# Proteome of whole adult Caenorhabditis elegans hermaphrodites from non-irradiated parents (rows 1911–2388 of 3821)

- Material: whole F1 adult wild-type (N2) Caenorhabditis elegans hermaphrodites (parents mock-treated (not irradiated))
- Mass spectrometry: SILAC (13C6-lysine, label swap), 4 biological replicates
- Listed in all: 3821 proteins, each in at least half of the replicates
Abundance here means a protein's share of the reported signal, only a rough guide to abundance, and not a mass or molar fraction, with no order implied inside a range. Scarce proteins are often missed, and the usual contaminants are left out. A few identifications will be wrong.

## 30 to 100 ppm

| symbol | protein name |
| --- | --- |
| acs-2 | Protein ACS-2 |
| aman-1 | Alpha-mannosidase |
| arx-1 | Actin-related protein 3 |
| B0280.9 | U3 small nucleolar RNA-associated protein 18 homolog |
| B0416.5 | Uncharacterized protein B0416.5 |
| B0491.7 | Protein B0491.7 |
| bag-1 | BAG family molecular chaperone regulator 1 |
| C01B10.8 | Protein C01B10.8 |
| C03H5.3 | Protein C03H5.3 |
| C15H9.9 | Protein C15H9.9 |
| C35D10.6 | Protein C35D10.6 |
| CELE_F19F10.9 | Protein F19F10.9 |
| CELE_F32A5.8 | Protein F32A5.8 |
| CELE_F53H1.1 | Protein F53H1.1, isoform a |
| CELE_R11.1 | Protein R11.1 |
| CELE_Y116A8C.27 | Protein Y116A8C.27, isoform a |
| CELE_Y44E3A.6 | Protein Y44E3A.6, isoform a |
| CELE_Y53C12B.1 | Protein Y53C12B.1 |
| CELE_Y59A8B.8 | Protein Y59A8B.8 |
| cgp-1 | GTP-binding protein cgp-1 |
| cpr-4 | Cathepsin B-like cysteine proteinase 4 |
| dnj-21 | Mitochondrial import inner membrane translocase subunit TIM14 |
| ehs-1 | Protein EHS-1, isoform b |
| epg-3 | Ectopic P granules protein 3 |
| F10G2.1 | UPF0376 protein F10G2.1 |
| F33H2.3 | Acidic leucine-rich nuclear phosphoprotein 32-related protein 1 |
| fem-2 | Protein phosphatase fem-2 |
| grd-10 | Protein GRD-10 |
| him-3 | Meiotic chromosome core protein |
| mep-1 | MOG interacting and ectopic P-granules protein 1 |
| mop-25.2 | MO25-like protein 2 |
| mrpl-14 | Protein MRPL-14, isoform b |
| mrps-26 | Protein MRPS-26 |
| nol-6 | Protein NOL-6 |
| pabp-2 | Protein PABP-2 |
| pat-4 | Integrin-linked protein kinase homolog pat-4 |
| plrg-1 | Protein PLRG-1, isoform a |
| pmp-1 | Protein PMP-1 |
| prx-3 | Protein PRX-3, isoform a |
| rap-1 | Ras-related protein Rap-1 |
| rsd-3 | Protein RSD-3 |
| spcs-3 | Signal peptidase complex subunit 3 |
| swsn-3 | Protein SWSN-3 |
| T26G10.1 | Putative ATP-dependent RNA helicase T26G10.1 |
| trm-1 | tRNA (guanine(26)-N(2))-dimethyltransferase |
| ufc-1 | Ubiquitin-fold modifier-conjugating enzyme 1 |
| ZC412.3 | Uncharacterized protein ZC412.3 |
| ZK686.3 | Probable dolichyl-diphosphooligosaccharide--protein glycosyltransferase subunit 3 |

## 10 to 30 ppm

| symbol | description |
| --- | --- |
| 2O16 | 2O16 |
| 3E324 | WD repeat-containing protein 55 |
| abtm-1 | Protein ABTM-1, isoform a |
| acdh-13 | Protein ACDH-13 |
| acl-14 | Protein ACL-14, isoform a |
| ain-2 | Protein AIN-2, isoform b |
| air-2 | Aurora/IPL1-related protein kinase 2 |
| akt-1 | Serine/threonine-protein kinase akt-1 |
| alg-1 | Protein argonaute |
| allo-1 | Allophagy receptor allo-1 |
| arf-1 | ADP-ribosylation factor 1-like 2 |
| ath-1 | Protein ATH-1, isoform a |
| B0001.4 | Probable uridine-cytidine kinase |
| B0035.15 | Uncharacterized protein B0035.15 |
| B0495.5 | Uncharacterized protein B0495.5 |
| bca-1 | Beta carbonic anhydrase 1 |
| ben-1 | Protein BEN-1 |
| bet-1 | Bromodomain-containing protein bet-1 |
| bre-1 | GDP-mannose 4,6 dehydratase 1 |
| brp-1 | Protein BRP-1, isoform d |
| bub-1 | Mitotic checkpoint serine/threonine-protein kinase bub-1 |
| byn-1 | Uncharacterized protein byn-1 |
| C01G10.7 | Protein C01G10.7 |
| C01G5.5 | Protein C01G5.5 |
| C04H5.1 | Multifunctional methyltransferase subunit TRM112-like protein |
| C05C8.2 | KRR1 small subunit processome component |
| C06E1.9 | Uncharacterized protein C06E1.9 |
| C08B6.8 | Probable oligoribonuclease |
| C16C10.8 | Uncharacterized protein C16C10.8 |
| C18E9.2 | Protein C18E9.2, isoform a |
| C25H3.7 | Protein C25H3.7 |
| C26C6.9 | Protein C26C6.9 |
| C27B7.5 | Protein C27B7.5 |
| C30H6.8 | Protein C30H6.8 |
| C34E7.4 | Protein C34E7.4 |
| C35A5.8 | Protein C35A5.8 |
| C36A4.5 | Protein C36A4.5 |
| C38C10.2 | Uncharacterized transporter slc-17.2 |
| C39E9.8 | Protein C39E9.8, isoform e |
| C39H7.1 | Protein C39H7.1 |
| C45B2.2 | Protein C45B2.2 |
| C47B2.2 | Protein C47B2.2 |
| C49A9.9 | Protein C49A9.9, isoform a |
| C49H3.3 | Protein C49H3.3 |
| C52E12.1 | Protein C52E12.1 |
| C53D6.7 | Galectin |
| C56A3.5 | Protein C56A3.5 |
| cash-1 | Protein CASH-1 |
| ccct-1 | Coiled-coil and C2 domain-containing protein 1-like |
| CD4.3 | Protein CD4.3 |
| cdd-2 | Protein CDD-2 |
| cdr-2 | Cadmium-inducible lysosomal protein CDR-2 |
| cdr-6 | Cadmium-inducible lysosomal protein CDR-6 |
| cec-1 | Chromo domain-containing protein cec-1 |
| cec-7 | Protein CEC-7, isoform a |
| ced-10 | Ras-related protein ced-10 |
| ceh-38 | Homeobox protein ceh-38 |
| CELE_D1054.8 | Protein D1054.8 |
| CELE_D2030.2 | Protein D2030.2, isoform b |
| CELE_D2085.3 | Protein D2085.3 |
| CELE_E01A2.1 | Protein E01A2.1, isoform a |
| CELE_F01F1.2 | Protein F01F1.2 |
| CELE_F02E9.1 | Protein F02E9.1 |
| CELE_F08F8.7 | Ribulose-phosphate 3-epimerase |
| CELE_F09E5.2 | Protein F09E5.2 |
| CELE_F09E5.7 | Protein F09E5.7 |
| CELE_F10D2.10 | Protein F10D2.10 |
| CELE_F11A3.2 | Protein F11A3.2, isoform b |
| CELE_F13G11.3 | Protein F13G11.3 |
| CELE_F13H8.2 | Protein F13H8.2 |
| CELE_F17A9.5 | Protein F17A9.5 |
| CELE_F17C8.9 | Protein F17C8.9 |
| CELE_F19B6.1 | Uridine kinase |
| CELE_F21C10.10 | Protein F21C10.10 |
| CELE_F21H7.5 | Major sperm protein |
| CELE_F23B12.4 | Protein F23B12.4, isoform c |
| CELE_F23H11.4 | Protein F23H11.4, isoform a |
| CELE_F27C1.6 | Protein F27C1.6 |
| CELE_F35F10.1 | Protein F35F10.1 |
| CELE_F38A5.2 | Protein F38A5.2, isoform b |
| CELE_F39B2.3 | Protein F39B2.3 |
| CELE_F40F8.11 | Protein F40F8.11, isoform b |
| CELE_F41G3.6 | Protein F41G3.6 |
| CELE_F42G8.10 | Protein F42G8.10 |
| CELE_F43D9.3 | Protein F43D9.3, isoform b |
| CELE_F46G10.1 | Protein F46G10.1, isoform a |
| CELE_F47B7.7 | Protein F47B7.7, isoform a |
| CELE_F49C12.15 | Protein F49C12.15 |
| CELE_F52B5.3 | Protein F52B5.3 |
| CELE_F52E1.14 | Protein F52E1.14 |
| CELE_F54C9.9 | Protein F54C9.9 |
| CELE_F54D5.4 | Protein F54D5.4 |
| CELE_F54E2.1 | Protein F54E2.1 |
| CELE_F55F8.2 | Protein F55F8.2, isoform a |
| CELE_F56A11.5 | Protein F56A11.5, isoform a |
| CELE_F58B4.5 | Protein F58B4.5 |
| CELE_H14E04.2 | Protein H14E04.2, isoform a |
| CELE_H34I24.2 | Protein H34I24.2 |
| CELE_K02B12.7 | Protein K02B12.7 |
| CELE_K07A1.10 | Protein K07A1.10 |
| CELE_K08F4.1 | Protein K08F4.1 |
| CELE_K08F4.3 | Translocon-associated protein subunit beta |
| CELE_M05D6.5 | Protein M05D6.5, isoform b |
| CELE_M106.3 | Protein M106.3, isoform b |
| CELE_M88.7 | Protein M88.7 |
| CELE_R02F2.9 | Protein R02F2.9 |
| CELE_R04B5.5 | Protein R04B5.5 |
| CELE_R04F11.5 | Protein R04F11.5 |
| CELE_R05D11.4 | Protein R05D11.4 |
| CELE_R07E3.1 | Protein R07E3.1, isoform b |
| CELE_R08E3.1 | Protein R08E3.1, isoform b |
| CELE_R10H10.3 | Protein R10H10.3 |
| CELE_R12C12.5 | Protein R12C12.5 |
| CELE_R148.2 | Protein R148.2 |
| CELE_R166.2 | Protein R166.2 |
| CELE_R186.7 | Protein R186.7 |
| CELE_R186.8 | Protein R186.8 |
| CELE_T03D8.6 | Protein T03D8.6, isoform a |
| CELE_T05E12.3 | Protein T05E12.3 |
| CELE_T06E6.1 | Protein T06E6.1 |
| CELE_T09A12.5 | Protein T09A12.5 |
| CELE_T09B4.5 | Protein T09B4.5, isoform a |
| CELE_T12D8.5 | Protein T12D8.5 |
| CELE_T12D8.9 | Protein T12D8.9, isoform a |
| CELE_T14B4.2 | Protein T14B4.2 |
| CELE_T21B10.3 | Protein T21B10.3 |
| CELE_T21F4.1 | Protein T21F4.1, isoform b |
| CELE_T24C12.3 | Protein T24C12.3 |
| CELE_T28A11.2 | Protein T28A11.2, isoform b |
| CELE_W02D3.12 | Protein W02D3.12 |
| CELE_W04B5.3 | Galectin |
| CELE_W04G3.5 | Protein W04G3.5, isoform a |
| CELE_W07G4.3 | Protein W07G4.3 |
| CELE_W09D10.4 | Protein W09D10.4 |
| CELE_W10G11.19 | Protein W10G11.19 |
| CELE_Y105E8A.11 | Protein Y105E8A.11 |
| CELE_Y10G11A.1 | 5-nucleotidase |
| CELE_Y18H1A.4 | Protein Y18H1A.4 |
| CELE_Y23H5B.5 | Protein Y23H5B.5 |
| CELE_Y37E11AM.3 | Protein Y37E11AM.3, isoform b |
| CELE_Y37E11B.5 | tRNA-dihydrouridine(47) synthase |
| CELE_Y39A3CL.4 | Protein Y39A3CL.4, isoform c |
| CELE_Y39B6A.36 | Protein Y39B6A.36 |
| CELE_Y41D4A.4 | Protein Y41D4A.4, isoform a |
| CELE_Y41D4A.5 | Protein-tyrosine-phosphatase |
| CELE_Y41D4B.11 | Protein Y41D4B.11, isoform a |
| CELE_Y45G5AL.1 | Protein Y45G5AL.1, isoform a |
| CELE_Y47H9C.7 | Protein Y47H9C.7 |
| CELE_Y48G10A.3 | Protein Y48G10A.3 |
| CELE_Y53G8AR.9 | Protein Y53G8AR.9 |
| CELE_Y54E10BR.5 | Signal peptidase I |
| CELE_Y57A10A.27 | Protein Y57A10A.27 |
| CELE_Y73C8B.3 | Protein Y73C8B.3 |
| CELE_Y73F8A.27 | Protein Y73F8A.27 |
| CELE_Y82E9BR.18 | Protein Y82E9BR.18 |
| CELE_Y95B8A.8 | Protein Y95B8A.8 |
| CELE_Y95D11A.1 | Protein Y95D11A.1 |
| CELE_Y97E10AR.6 | Protein Y97E10AR.6 |
| CELE_ZC449.5 | Protein ZC449.5 |
| CELE_ZC477.3 | Protein ZC477.3, isoform b |
| CELE_ZK1320.13 | Protein ZK1320.13 |
| CELE_ZK185.3 | Protein ZK185.3 |
| CELE_ZK484.3 | Protein ZK484.3 |
| CELE_ZK546.2 | Protein ZK546.2, isoform a |
| cfim-2 | Protein CFIM-2, isoform a |
| cid-1 | Protein CID-1 |
| cka-1 | Protein CKA-1, isoform b |
| ckb-2 | Choline kinase B2 |
| ckc-1 | Protein CKC-1, isoform b |
| clec-41 | Protein CLEC-41 |
| clec-47 | Protein CLEC-47 |
| clec-50 | Protein CLEC-50 |
| cogc-3 | Protein COGC-3, isoform b |
| col-92 | Protein COL-92 |
| coq-1 | Protein COQ-1 |
| cpf-2 | Protein CPF-2 |
| cpna-2 | Copine family protein 2 |
| cps-6 | Endonuclease G, mitochondrial |
| csc-1 | Chromosome segregation and cytokinesis defective protein 1 |
| csn-4 | COP9 signalosome complex subunit 4 |
| csn-6 | COP9 signalosome complex subunit 6 |
| csnk-1 | Casein kinase I gamma |
| ctg-1 | Protein ctg-1 |
| ctsa-3.1 | Serine carboxypeptidase ctsa-3.1 |
| cul-2 | Cullin-2 |
| cyn-11 | Peptidyl-prolyl cis-trans isomerase 11 |
| cyn-13 | Peptidyl-prolyl cis-trans isomerase E |
| cyn-15 | Protein CYN-15 |
| cyn-6 | Peptidyl-prolyl cis-trans isomerase 6 |
| dap-3 | Protein DAP-3 |
| ddb-1 | DNA damage-binding protein 1 |
| ddi-1 | Protein DDI1 homolog 1 |
| dhc-4 | Protein DHC-4 |
| dhcr-24 | Delta(24)-sterol reductase homolog dhcr-24 |
| dhp-2 | Dihydropyrimidinase 2 |
| dhs-19 | Protein DHS-19 |
| dhs-30 | Protein DHS-30 |
| dis-3 | Probable exosome complex exonuclease RRP44 |
| dnj-1 | DnaJ homolog subfamily B member 1 |
| dnj-14 | Protein DNJ-14, isoform a |
| dnj-2 | DnaJ homolog dnj-2 |
| dnj-30 | Protein DNJ-30, isoform a |
| dohh-1 | Deoxyhypusine hydroxylase |
| dpy-23 | AP-2 complex subunit mu |
| drh-3 | Protein DRH-3 |
| dyci-1 | Protein DYCI-1 |
| dylt-1 | Protein DYLT-1 |
| E02H1.6 | Adenylate kinase isoenzyme 6 homolog |
| ebp-1 | Protein EBP-1 |
| egg-1 | LDL receptor repeat-containing protein egg-1 |
| eif-2Bgamma | Translation initiation factor eIF2B subunit gamma |
| elc-1 | Protein ELC-1 |
| elpc-1 | Protein ELPC-1 |
| elpc-2 | Protein ELPC-2 |
| emg-1 | Ribosomal RNA small subunit methyltransferase nep-1 |
| exos-1 | Exosome complex component CSL4 homolog |
| F12F6.7 | Probable DNA polymerase delta small subunit |
| F25B5.6 | Putative folylpolyglutamate synthase |
| F44B9.2 | Uncharacterized protein F44B9.2 |
| F46B6.12 | UPF0587 protein F46B6.12 |
| F53E10.6 | RRP15-like protein |
| F57B9.1 | Putative pyridoxamine 5'-phosphate oxidase |
| faah-4 | Monoglyceride lipase faah-4 |
| far-7 | Protein FAR-7, isoform a |
| fce-1 | CAAX prenyl protease 1 homolog |
| fecl-1 | Protein FECL-1 |
| fntb-1 | Protein FNTB-1 |
| fust-1 | Protein FUST-1 |
| gana-1 | Protein GANA-1 |
| gck-1 | Germinal center kinase 1 |
| ges-1 | Gut esterase 1 |
| glod-4 | Glyoxalase 1 |
| glrx-22 | Protein GLRX-22 |
| gna-1 | Glucosamine 6-phosphate N-acetyltransferase |
| grd-13 | Protein GRD-13 |
| hacd-1 | Protein HACD-1 |
| haf-4 | Protein HAF-4, isoform b |
| hap-1 | Inosine triphosphate pyrophosphatase |
| hat-1 | Protein HAT-1 |
| hcp-1 | Protein HCP-1 |
| hda-1 | Histone deacetylase 1 |
| hex-1 | Beta-hexosaminidase A |
| hil-3 | Histone H1.3 |
| his-2 | Histone H3 |
| hmt-1 | Heavy metal tolerance factor 1 |
| hum-8 | Protein HUM-8, isoform b |
| ifo-1 | Protein IFO-1 |
| imp-2 | Intramembrane protease 2 |
| inx-12 | Innexin-12 |
| inx-5 | Innexin-5 |
| ipla-1 | Intracellular phospholipase A1 |
| isy-1 | Protein isy-1 |
| itsn-1 | Protein ITSN-1, isoform a |
| K11H12.1 | Putative bolA-like protein K11H12.1 |
| kcc-1 | Protein KCC-1, isoform c |
| klp-12 | Kinesin-like protein klp-12 |
| let-60 | Ras protein let-60 |
| let-630 | Protein Y110A7A.19 |
| lgc-34 | Protein LGC-34 |
| lgg-1 | Protein lgg-1 |
| lig-1 | DNA ligase 1 |
| lmd-3 | Protein LMD-3, isoform c |
| lntl-1 | Protein LNTL-1, isoform a |
| lpin-1 | Protein LPIN-1 |
| lst-4 | Sorting nexin lst-4 |
| mac-1 | Protein mac-1 |
| mans-1 | alpha-1,2-Mannosidase |
| mans-2 | Mannosyl-oligosaccharide 1,2-alpha-mannosidase mans-2 |
| mec-17 | Alpha-tubulin N-acetyltransferase 1 |
| mek-1 | Dual specificity mitogen-activated protein kinase kinase mek-1 |
| metl-1 | tRNA (guanine-N(7)-)-methyltransferase |
| mex-5 | Zinc finger protein mex-5 |
| mlc-7 | Protein MLC-7 |
| mog-5 | Probable pre-mRNA-splicing factor ATP-dependent RNA helicase mog-5 |
| mogs-1 | Mannosyl-oligosaccharide glucosidase |
| mop-25.1 | Protein MOP-25.1, isoform a |
| mpc-2 | Probable mitochondrial pyruvate carrier 2 |
| mppa-1 | Mitochondrial-processing peptidase subunit alpha |
| mrpl-16 | Protein MRPL-16 |
| mrpl-2 | Protein MRPL-2, isoform a |
| mrpl-21 | Protein MRPL-21 |
| mrpl-22 | Protein MRPL-22 |
| mrpl-23 | Large ribosomal subunit protein uL23m |
| mrpl-35 | Large ribosomal subunit protein bL35m |
| mrpl-46 | Protein MRPL-46 |
| mrpl-47 | Protein MRPL-47, isoform b |
| mrpl-55 | Protein MRPL-55 |
| mrpl-9 | Protein MRPL-9 |
| mrps-16 | Small ribosomal subunit protein bS16m |
| mrps-2 | Protein MRPS-2 |
| mrps-25 | Small ribosomal subunit protein mS25 |
| mrps-9 | Small ribosomal subunit protein uS9m |
| msh-6 | DNA mismatch repair protein MSH6 |
| mtx-2 | Metaxin-2 homolog |
| nas-37 | Zinc metalloproteinase nas-37 |
| nasp-1 | Protein NASP homolog 1 |
| natc-2 | Protein B0238.10 |
| nath-10 | RNA cytidine acetyltransferase |
| nck-1 | Protein NCK-1, isoform b |
| nduf-2.2 | Protein NDUF-2.2 |
| nduo-5 | NADH-ubiquinone oxidoreductase chain 5 |
| nep-22 | Protein NEP-22 |
| nft-1 | Nitrilase and fragile histidine triad fusion protein NitFhit |
| nhl-2 | Protein NHL-2 |
| nol-10 | Protein NOL-10 |
| nol-16 | Nucleolar protein 16 |
| nono-1 | Protein NONO-1, isoform d |
| nos-3 | Protein NOS-3, isoform a |
| npl-4.1/npl-4.2 | Nuclear protein localization protein 4 homolog 1 |
| npp-20 | Protein SEC13 homolog |
| npp-22 | Nucleoporin ndc-1 |
| nprt-1 | Nicotinate phosphoribosyltransferase |
| nrf-5 | Nose resistant to fluoxetine protein 5 |
| nsun-5 | 26S rRNA (cytosine-C(5))-methyltransferase nsun-5 |
| nuc-1 | Deoxyribonuclease-2 |
| nxt-1 | NTF2-related export protein |
| odr-8 | Ufm1-specific protease |
| otub-1 | Ubiquitin thioesterase otubain-like |
| otub-3 | Protein OTUB-3, isoform c |
| patr-1 | Protein PAT1 homolog 1 |
| paxt-1 | Partner of xrn-2 protein 1 |
| pbrm-1 | Protein PBRM-1, isoform a |
| pcp-5 | Prolyl carboxy peptidase like protein 5 |
| phf-5 | PHD finger-like domain-containing protein 5A |
| pinn-1 | Protein PINN-1 |
| png-1 | Peptide-N(4)-(N-acetyl-beta-glucosaminyl)asparagine amidase |
| pph-4.1 | Serine/threonine-protein phosphatase 4 catalytic subunit 1 |
| pps-1 | Bifunctional 3'-phosphoadenosine 5'-phosphosulfate synthase pps-1 |
| pptr-2 | Protein PPTR-2, isoform a |
| pqn-24 | Protein PQN-24 |
| prdx-6 | Protein PRDX-6 |
| prmt-5 | Protein arginine N-methyltransferase 5 |
| pro-2 | Nucleolar complex protein 2 homolog |
| prp-17 | Protein PRP-17 |
| prp-3 | Protein PRP-3 |
| ptc-1 | Protein patched homolog 1 |
| puf-9 | Protein PUF-9 |
| R12E2.11 | Orotate phosphoribosyltransferase |
| R74.7 | Putative tRNA (cytidine(32)/guanosine(34)-2'-O)-methyltransferase |
| rab-8 | Protein RAB-8 |
| rae-1 | mRNA export factor rae-1 |
| raga-1 | Protein RAGA-1 |
| rars-2 | Protein RARS-2 |
| rde-4 | Protein RDE-4 |
| repo-1 | Protein REPO-1 |
| rfc-4 | Replication factor C subunit 4 |
| rme-6 | Receptor-mediated endocytosis protein 6 |
| rnh-1.0 | Protein RNH-1.0, isoform b |
| rnp-2 | Protein RNP-2 |
| rnst-2 | Ribonuclease T2 protein rnst-2 |
| rod-1 | Kinetochore-associated protein rod-1 |
| rpac-19 | Probable DNA-directed RNA polymerases I and III subunit RPAC2 |
| rpb-12 | Protein RPB-12, isoform a |
| rpb-4 | Protein RPB-4 |
| rpc-2 | DNA-directed RNA polymerase |
| rpoa-2 | DNA-directed RNA polymerase I subunit RPA2 homolog |
| rsp-8 | Protein RSP-8, isoform a |
| rsr-2 | SRRM2 protein homolog rsr-2 |
| sacy-1 | Protein SACY-1 |
| sago-1 | Piwi-like protein |
| sahd-1 | Deoxynucleoside triphosphate triphosphohydrolase sahd-1 |
| saps-1 | Serine/threonine-protein phosphatase 6 regulatory subunit |
| sars-2 | Protein SARS-2, isoform a |
| sec-24.2 | Protein SEC-24.2 |
| set-18 | Histone-lysine N-methyltransferase set-18 |
| sfa-1 | Protein SFA-1 |
| sftb-6 | Splicing factor 3B subunit 6-like protein |
| sfxn-1.5 | Sideroflexin |
| sgk-1 | Serine/threonine-protein kinase sgk-1 |
| skih-2 | Protein SKIH-2 |
| smg-2 | Regulator of nonsense transcripts 1 |
| smrd-1 | SWI/SNF-related matrix-associated actin-dependent regulator of chromatin subfamily A containing DEAD/H box 1 homolog |
| snf-3 | Sodium- and chloride-dependent betaine transporter |
| snr-6 | Probable small nuclear ribonucleoprotein E |
| snr-7 | Probable small nuclear ribonucleoprotein G |
| spcs-1 | Signal peptidase complex subunit 1 |
| spp-17 | Protein SPP-17 |
| spp-3 | Protein SPP-3 |
| stc-1 | Protein STC-1 |
| stim-1 | Stromal interaction molecule 1 |
| suox-1 | Protein SUOX-1, isoform a |
| sup-26 | Protein SUP-26, isoform a |
| sut-2 | Zinc finger CCCH domain-containing protein 14 |
| T20B12.3 | Uncharacterized protein T20B12.3 |
| T23G5.2 | CRAL-TRIO domain-containing protein T23G5.2 |
| tag-123 | Protein TAG-123 |
| tag-153 | Protein TAG-153, isoform b |
| tank-1 | Poly [ADP-ribose] polymerase tankyrase |
| tax-6 | Serine/threonine-protein phosphatase 2B catalytic subunit |
| tbc-14 | Protein TBC-14 |
| tdp-1 | Tar DNA-binding protein homolog 1 |
| timm-23 | Protein TIMM-23 |
| tni-1 | Troponin I 1 |
| trx-2 | Probable thioredoxin-2 |
| tsg-101 | Protein TSG-101 |
| ttr-35 | Protein TTR-35 |
| ttr-44 | Protein TTR-44, isoform b |
| ttr-8 | Protein TTR-8 |
| tufm-2 | Mitochondrial elongation factor Tu homologue |
| twk-18 | TWiK family of potassium channels protein 18 |
| tyr-4 | Protein TYR-4 |
| ubc-12 | NEDD8-conjugating enzyme ubc-12 |
| ubc-14 | Protein UBC-14 |
| ubh-3 | Ubiquitin carboxyl-terminal hydrolase |
| ubl-5 | Ubiquitin-like protein 5 |
| ubxn-2 | UBX domain-containing protein 2 |
| ubxn-6 | UBX domain-containing protein 6 |
| ufd-1 | Ubiquitin fusion degradation protein 1 homolog |
| ugt-61 | Protein UGT-61 |
| ula-1 | NEDD8-activating enzyme E1 regulatory subunit |
| unc-115 | Protein UNC-115, isoform a |
| unc-23 | Protein UNC-23, isoform a |
| unc-73 | Guanine nucleotide exchange factor UNC-73A |
| unc-84 | Nuclear migration and anchoring protein unc-84 |
| unc-85 | Probable histone chaperone asf-1 |
| usip-1 | U6 snRNA-specific terminal uridylyltransferase |
| uso-1 | Protein USO-1, isoform b |
| vem-1 | Protein vem-1 |
| vps-20 | Protein VPS-20 |
| wdr-46 | WD repeat-containing protein 46 |
| wrk-1 | Protein WRK-1, isoform a |
| xrn-1 | 5-3 exoribonuclease 1 |
| xrn-2 | 5'-3' exoribonuclease 2 homolog |
| Y105C5B.9 | Phytanoyl-CoA dioxygenase domain-containing protein 1 homolog |
| Y71F9B.2 | Phosphatidate cytidylyltransferase, mitochondrial |
| zig-9 | Protein ZIG-9 |
| ZK1127.5 | Probable RNA 3'-terminal phosphate cyclase-like protein |
| ZK512.4 | Signal recognition particle 9 kDa protein |
| ZK550.6 | Probable phytanoyl-CoA dioxygenase |
| zwl-1 | Protein zwilch homolog |